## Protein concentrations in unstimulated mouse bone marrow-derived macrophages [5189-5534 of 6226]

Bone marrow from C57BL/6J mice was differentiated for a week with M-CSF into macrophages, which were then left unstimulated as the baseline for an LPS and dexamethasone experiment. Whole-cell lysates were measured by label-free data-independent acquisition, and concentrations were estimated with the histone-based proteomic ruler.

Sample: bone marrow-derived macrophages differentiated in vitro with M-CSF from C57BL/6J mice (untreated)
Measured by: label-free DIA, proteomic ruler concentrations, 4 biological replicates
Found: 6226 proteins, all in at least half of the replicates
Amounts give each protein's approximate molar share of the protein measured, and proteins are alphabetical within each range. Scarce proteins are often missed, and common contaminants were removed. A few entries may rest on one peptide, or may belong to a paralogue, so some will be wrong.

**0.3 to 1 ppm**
Aatf
Abca3
Abcb10
Abcb8
Abhd13
Acad11
Accs
Acer3
Acss2
Actr8
Acvrl1
Adat3
Add3
Adnp
Akap8l
Akt3
Aktip
Anapc7
Angel2
Ankrd17
Ankrd50
Apob
Arid1b
Arl14ep
Arsg
Atg10
Atp2a3
Atp4a
Atxn1
AW551984
B3galt6
B4galt6
Bod1l
Borcs6
Bscl2
Bud23
C1d
Camlg
Casc3
Casp4
Cav1
Ccnl1
Ccnt1
Cct6a
Cdk17
Cdk19
Cdk20
Cebpz
Celf6/Celf3
Cep63
Cgas
Cklf
Clec4e
Coil
Col18a1
Comp
Cradd
Crebbp
Crtc1
Csgalnact2
Csnk1g1
Custos
Dars2
Dbn1
Dcaf13
Dcaf5
Ddx10
Ddx20
Ddx51
Ddx52
Dhdds
Dicer1
Dido1
Dnah7c
Dock4
Dop1a
Ebpl
Ece1
Echdc2
Eif1ad
Elp5
Eng
Enpp1
Entpd7
Epg5
Ercc3
Ercc4
Etnk1
Fam76a
Fbxl15
Fga
Fgd6
Fnbp4
Foxj3
Frmd4a
Fundc1
Gab1
Gan
Gba2
Gcc2
Gcfc2
Gdf3
Gfap
Ggta1
Gm5431
Gnptab
Golga4
Gpam
Gpcpd1
Gstm4
Gtf2h2
Gtf3c2
Guf1
H2-Q7
Hdac10
Hdac5
Hdhd3
Hmg20a
Hook2
Hus1
Icmt
Idnk
Ifrd1
Igfbp6
Il2rg
Ing1
Ints1
Ints11
Ints5
Ints6
Ints7
Ip6k1
Ipo13
Irak2
Irf9
Irgq
Jund
Kdelr3
Kdm2a
Kiaa0513
Kidins220
Kif1c
Kmt2c
Kri1
Leo1
Lig3
Lin54
Lrrc14
Lrrc41
Luzp1
Ly96
Macir
Maf
Maf1
Magohb
Map2k5
Mapk7
Marf1
Mast3
Mau2
Mbd3
Mblac2
Med22
Men1
Mfn2
Mfsd3
Mindy2
Minpp1
Mmtag2
Mphosph10
Mphosph6
Mrpl54
Mrps12
Mrps18c
Mrps24
Msrb3
mt-Nd2
Mtif3
Mvb12b
Myh10
Myo1b
Naa16
Nacc1
Nbas
Nbn
Ndor1
Ndufaf7
Nek6
Nkap
Nktr
Nle1
Nmnat1
Noc3l
Nop14
Notch2
Nsd3
Nvl
Optn
Orai1
Oxnad1
P3h1
Pan3
Pank4
Papss2
Pars2
Parva
Pc
Pdgfb
Phactr4
Phc2
Phf11a
Phf6
Phka2
Piezo1
Pik3c2a
Pik3ca
Pld2
Plekhn1
Plpp6
Plxdc2
Plxnc1
Pnkd
Pnp2
Polb
Pom121
Ppat
Ppp2r5b
Pptc7
Prcc
Prpf39
Psen1
Q8VE95 – UPF0598 protein C8orf82 homolog
Qrsl1
Qsox2
Qtrt1
Qtrt2
R3hcc1l
R3hdm1
Rab19
Rab33b
Rab9b
Rbm19
Rcbtb2
Rfx1
Rgl2
Rhbdd2
Rnf128
Rnf130
Rnf20
Rprd1a
Rps6kc1
Rrp8
Rsf1
Rxrb
Sbno1
Sdc4
Secisbp2l
Sephs2
Sepsecs
Setd7
Sfswap
Sfxn2
Sh2b2
Sirt5
Sirt7
Slc10a7
Slc1a5
Slc25a15
Slc25a40
Slc35b4
Slc8a1
Slc9a1
Slfn8
Slx9
Smad3
Smad4
Smg1
Smpd1
Snx14
Sp1
Sp3
Spg7
Spn
Sptbn2
Srpk2
Stard8
Stk11
Susd6
Svil
Syne1
Taf6
Tbc1d2
Tbc1d8b
Tbp/Tbpl2
Tec
Telo2
Terf2
Tfpi
Ticam2
Tifab
Tle1/Tle4
Tlk1
Tmcc3
Tmed8
Tmtc3
Traf6
Trim33
Trio
Trit1
Trrap
Tsc22d2
Ttpal
Ttyh3
Tubal3
Tyw5
Ube2q2
Ube3b
Ubr5
Uhrf1bp1
Unk
Uqcc5
Urm1
Usf2
Usp38
Usp9y
Utp14a
Utp20
Utp23
Wac
Wdr46
Wdsub1
Xpr1
Xrcc1
Yipf6
Yrdc
Zc3h7b
Zdhhc5
Zer1
Zfand2a
Zfp36l2
Zfp729b
Zfx
Zfyve26
Zmynd8
Znf511
Znf787